## Mus musculus SUMO-activating enzyme subunit 1 (Sae1) (entries 1 to 209 of 418)

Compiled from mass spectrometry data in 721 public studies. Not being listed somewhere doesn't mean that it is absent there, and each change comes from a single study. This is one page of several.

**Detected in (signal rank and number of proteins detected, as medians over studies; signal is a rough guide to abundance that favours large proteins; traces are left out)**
• spinal cord stem cell cultures; #170 of 4900 (1 study)
• spermatocytes; #230 of 7000 (1 study)
• spermatogonia; #220 of 5900 (2 studies, 160 to 290)
• neocortex; #230 of 5100 (1 study)
• activated splenocytes; #240 of 5000 (1 study)
• pluripotent stem cells; #290 of 7000 (1 study)
• embryo head; #300 of 7400 (1 study)
• Hoxb8-FL cells; #190 of 2600 (1 study)
• gastruloids; #290 of 5000 (1 study)
• retinal progenitor cells; #280 of 4700 (1 study)
• spinal cord neural stem cells; #310 of 5400 (1 study)
• ML-1 cells; #360 of 7000 (1 study)
• round spermatids; #350 of 6100 (2 studies, 170 to 540)
• pancreatic cancer organoids; #330 of 5100 (1 study)
• somites; #410 of 7500 (1 study)
• lymph node T cells; #400 of 7000 (1 study)
• anterior presomitic mesoderm; #420 of 7500 (1 study)
• posterior presomitic mesoderm; #420 of 7400 (1 study)
• neuroblastoma tumor; #450 of 8200 (2 studies, 340 to 570)
• E0771 cells; #390 of 6000 (1 study)
• bone marrow pro/pre-B cells; #340 of 4200 (1 study)
• testis; #390 of 5500 (8 studies, middle half 360 to 440)
• B16 cells; #410 of 5600 (1 study)
• embryonic stem cells; #390 of 4900 (26 studies, middle half 260 to 550)
• head; #430 of 5800 (1 study)
• B16-F10 cells; #510 of 7400 (1 study)
• neural retina; #480 of 6200 (2 studies, 310 to 650)
• T-cell blasts; #390 of 4100 (1 study)
• cortical neurons (Mus musculus with West Nile virus); #430 of 4800 (1 study)
• thymus; #570 of 7800 (3 studies, 330 to 1300)
• CGR8 cells; #510 of 6000 (1 study)
• lung fibroblasts; #580 of 7100 (1 study)
• Ba/F3 cells; #480 of 4900 (3 studies, 380 to 520)
• blood progenitor cells; #630 of 8300 (1 study)
• cortical projection neurons; #260 of 1400 (1 study)
• cytotoxic T cells; #580 of 6600 (5 studies, 520 to 600)
• pre-B cells; #390 of 3000 (2 studies, 370 to 420)
• iKras PDAC cells; #520 of 5100 (1 study)
• dentate gyrus granule cell layer; #440 of 3700 (1 study)
• CD4+ T cells; #570 of 6100 (9 studies, middle half 440 to 630)
• preMegE bone marrow progenitors; #480 of 4200 (1 study)
• neural stem cells; #440 of 3600 (4 studies, 380 to 620)
• embryonic cerebral cortex; #590 of 6200 (2 studies, 470 to 710)
• preCFU-E bone marrow progenitors; #510 of 4400 (1 study)
• alveolar type 2 cells; #470 of 3700 (1 study)
• activated B cells; #680 of 7800 (2 studies, 580 to 790)
• spleen B cells; #590 of 5900 (2 studies, 520 to 670)
• Th2 cells; #660 of 7200 (2 studies, 580 to 740)
• B cells; #620 of 6000 (3 studies, 560 to 1100)
• blood basophils; #500 of 3700 (1 study)
• NCU10K cells; #500 of 3600 (1 study)
• forebrain; #720 of 7600 (1 study)
• lung tumor; #590 of 5000 (2 studies, 340 to 840)
• leukemia stem cells; #660 of 6100 (2 studies, 440 to 880)
• naive CD4+ T cells; #500 of 3500 (4 studies, 270 to 730)
• LM3 cells; #650 of 5800 (1 study)
• LLC cells; #640 of 5500 (1 study)
• C2C12 myoblasts; #360 of 1700 (1 study)
• CLU177 cells; #560 of 4100 (1 study)
• immortalized macrophages; #510 of 3400 (2 studies, 230 to 800)
• T cells; #630 of 5100 (4 studies, 220 to 730)
• CD8+ T cells; #720 of 6500 (15 studies, middle half 580 to 910)
• glomeruli; #890 of 9700 (1 study)
• NIH-3T3 cells; #590 of 4300 (9 studies, middle half 530 to 860)
• tenocytes; #720 of 6200 (1 study)
• AML cells; #690 of 5600 (1 study)
• ovary; #760 of 6900 (2 studies)
• induced regulatory T cells; #570 of 3800 (1 study)
• blastocyst; #600 of 4200 (5 studies, 490 to 1100)
• NSC-34 cells; #740 of 6300 (1 study)
• forebrain excitatory neurons; #650 of 4700 (1 study)
• spleen T cells; #550 of 3300 (1 study)
• embryo; #710 of 5400 (2 studies, 450 to 980)
• MutuDC cells; #780 of 6400 (1 study)
• neural progenitor cells; #480 of 2400 (3 studies, 390 to 540)
• cortical thymic epithelial cells; #530 of 2900 (1 study)
• naive CD8+ T cells; #670 of 4700 (2 studies, 580 to 770)
• marginal zone B cells; #690 of 4900 (1 study)
• splenic marginal zone B cells; #690 of 4900 (1 study)
• skin fibroblasts; #730 of 5400 (1 study)
• retina; #550 of 3100 (15 studies, middle half 450 to 980)
• activated T cells; #480 of 2300 (1 study)
• natural killer cells; #680 of 4600 (2 studies, 590 to 760)
• hematopoietic progenitor cells; #820 of 6600 (1 study)
• fibroblasts; #810 of 6400 (2 studies, 730 to 880)
• bEnd.3 cells; #740 of 5300 (2 studies, 680 to 800)
• kidney glomerulus; #980 of 8800 (1 study)
• bone marrow monocytes; #680 of 4100 (1 study)
• germinal vesicle oocytes; #660 of 3800 (2 studies, 580 to 740)
• muscle stem cells; #830 of 5900 (2 studies, 660 to 1000)
• kidney medullary cells; #700 of 4200 (1 study)
• spleen; #850 of 6100 (13 studies, middle half 570 to 1100)
• hematopoietic stem cells; #430 of 1500 (3 studies, 380 to 600)
• cancer-associated fibroblasts; #830 of 5500 (1 study)
• RIL-175 cells; #500 of 1900 (1 study)
• inhibitory forebrain neurons; #700 of 3800 (1 study)
• Pfa1 cells; #730 of 4100 (1 study)
• cone photoreceptors; #390 of 1100 (1 study)
• Hoxb8 progenitor cells; #800 of 4800 (1 study)
• IMG microglial cells; #1000 of 7700 (2 studies, 930 to 1100)
• BMA3.1A7 cells; #870 of 5500 (1 study)
• γδT17 cells; #920 of 6100 (1 study)
• bone marrow inflammatory monocytes; #970 of 6700 (1 study)
• embryonic fibroblasts; #860 of 5300 (24 studies, middle half 710 to 990)
• spinal cord macrophages; #1100 of 8400 (1 study)
• microglia; #890 of 5600 (10 studies, middle half 690 to 1100)
• rod photoreceptors; #390 of 1100 (1 study)
• GT1-7 cells; #730 of 3700 (1 study)
• small cell lung cancer cells; #910 of 5700 (1 study)
• oocytes; #550 of 2000 (7 studies, 190 to 920)
• dorsal root ganglion macrophages; #520 of 1900 (1 study)
• cortical cultures; #790 of 4200 (1 study)
• activated CD4+ T cells; #850 of 4600 (2 studies, 780 to 920)
• thalamus; #1200 of 8800 (1 study)
• peritoneal exudate cells; #860 of 4700 (1 study)
• CT26 cells; #580 of 2100 (1 study)
• paw skin; #1000 of 6900 (2 studies, 970 to 1100)
• peripheral nerve; #680 of 2900 (1 study)
• pancreatic epithelial cells; #930 of 5400 (1 study)
• morula; #630 of 2400 (4 studies, 600 to 1300)
• cortical GFP-negative cells; #800 of 3900 (2 studies, 800 to 810)
• Th17 cells; #870 of 4600 (2 studies, 680 to 1100)
• olfactory bulb; #780 of 3600 (3 studies, 700 to 1100)
• BV-2 cells; #1000 of 6000 (5 studies, 720 to 1700)
• cardiac outflow tract; #1000 of 6200 (1 study)
• pancreatic cancer cells; #1100 of 7100 (1 study)
• lineage-negative bone marrow cells; #840 of 4000 (1 study)
• granulosa cells; #760 of 3200 (1 study)
• lung neutrophils; #840 of 4000 (2 studies, 810 to 880)
• C2C12 cells; #1000 of 6100 (2 studies, 710 to 1400)
• podocytes; #990 of 5500 (2 studies, 920 to 1100)
• MPC3 cells; #680 of 2500 (1 study)
• 1-cell embryo; #600 of 2000 (2 studies, 600 to 610)
• peritoneal mast cells; #930 of 4700 (1 study)
• hepatoma cells; #1300 of 8600 (1 study)
• cortical cultures (Mus musculus with Human alphaherpesvirus 1); #870 of 4100 (1 study)
• prefrontal cortex; #1000 of 5600 (4 studies, 750 to 1300)
• AML12 cells; #880 of 4100 (3 studies, 490 to 880)
• fetal liver HSPCs; #840 of 3800 (1 study)
• liver sinusoidal endothelial cells; #1100 of 6500 (1 study)
• LSK hematopoietic stem and progenitor cells; #540 of 1500 (1 study)
• glomerular endothelial cells; #880 of 4000 (1 study)
• liver endothelial cells; #890 of 4100 (1 study)
• thoracic aorta; #1200 of 7900 (1 study)
• mammary tumor cells; #740 of 2800 (2 studies, 660 to 820)
• diaphragm; #1100 of 6100 (1 study)
• dorsal root ganglion; #1300 of 7900 (3 studies, 520 to 1500)
• N9 microglia; #1100 of 6300 (1 study)
• KPK cells; #870 of 3700 (1 study)
• large intestine; #1200 of 7300 (1 study)
• MEF cells; #1000 of 5100 (1 study)
• forearm bone; #1200 of 6400 (1 study)
• type II pneumocytes; #590 of 1600 (1 study)
• 8-cell embryo; #640 of 1900 (4 studies, 560 to 1300)
• cultured microglia; #1200 of 7000 (1 study)
• metaphase II oocytes; #600 of 1600 (1 study)
• preosteoclasts; #1100 of 5600 (1 study)
• 2-cell embryo; #640 of 1800 (2 studies)
• primary neurons; #1400 of 9200 (1 study)
• cortical neurons; #1100 of 5200 (8 studies, middle half 720 to 1500)
• mesangial cells; #890 of 3500 (1 study)
• bone marrow neutrophils; #960 of 4000 (3 studies, 760 to 1600)
• mIMCD-3 cells; #1100 of 5100 (2 studies, 760 to 1400)
• intestinal organoids; #1000 of 4600 (3 studies, 890 to 1100)
• nucleus pulposus; #1000 of 4300 (1 study)
• splenic CD4+ T cells; #640 of 1700 (1 study)
• Hepa 1-6 cells; #1200 of 6100 (2 studies, 1000 to 1400)
• splenic red pulp macrophages; #1300 of 6400 (1 study)
• bone marrow; #1100 of 4400 (4 studies, 840 to 1600)
• femur; #1200 of 6200 (1 study)
• tail tendon; #770 of 2300 (1 study)
• hippocampal CA pyramidal cell layer; #980 of 3800 (1 study)
• pelvis; #1300 of 6100 (1 study)
• lens; #890 of 3100 (2 studies, 620 to 1200)
• calvaria; #1100 of 4600 (1 study)
• synovial fluid; #710 of 2000 (1 study)
• cortical astrocytes; #1300 of 6500 (1 study)
• cardiac endothelial cells; #750 of 2100 (1 study)
• colon (Mus musculus with Citrobacter rodentium); #1100 of 4700 (1 study)
• Hoxb8-derived macrophages; #1200 of 5100 (2 studies, 970 to 1400)
• 4-cell embryo; #680 of 1700 (4 studies, 590 to 1300)
• bone marrow stromal cells; #470 of 800 (1 study)
• tendon; #1000 of 3600 (1 study)
• pericytes; #1200 of 5000 (1 study)
• full-grown oocytes; #940 of 3200 (2 studies, 770 to 1100)
• RAW264.7 cells (Mus musculus with Streptococcus suis); #890 of 2800 (1 study)
• J774A.1 cells; #1300 of 5900 (1 study)
• primary hepatocytes; #1200 of 4900 (2 studies, 720 to 1600)
• forepaw; #990 of 3500 (1 study)
• MH22a cells; #1400 of 6300 (1 study)
• back skin; #1000 of 3600 (1 study)
• bone marrow-derived macrophages; #1100 of 4300 (12 studies, middle half 720 to 1500)
• brainstem; #1200 of 5000 (2 studies, 840 to 1600)
• lung tumor-derived cells; #740 of 1800 (1 study)
• mini-oocytes; #1400 of 6000 (1 study)
• immortalized bone marrow-derived macrophages; #1200 of 4400 (5 studies, 710 to 1300)
• reprogrammed hepatocytes; #1100 of 3800 (1 study)
• MII oocytes; #1300 of 5200 (3 studies, 550 to 2100)
• RAW264.7 cells; #1200 of 4900 (5 studies, 740 to 1500)
• alveolar macrophages; #1200 of 4000 (1 study)
• lung; #1400 of 5700 (19 studies, middle half 1200 to 1800)
• peritoneal macrophages; #1600 of 6800 (1 study)
• stomach; #1700 of 7700 (3 studies, 1200 to 2700)
• hepatocytes; #1700 of 7600 (3 studies, 330 to 4600)
• abscess interface (Mus musculus with Staphylococcus aureus); #920 of 2200 (1 study)
• 3T3-L1 adipocytes; #1100 of 3000 (1 study)
• epididymal white adipose tissue; #1500 of 5500 (4 studies, 640 to 1900)
• macrophages; #1500 of 5500 (2 studies, 1400 to 1600)
• cerebellum; #1200 of 3600 (11 studies, middle half 1100 to 1700)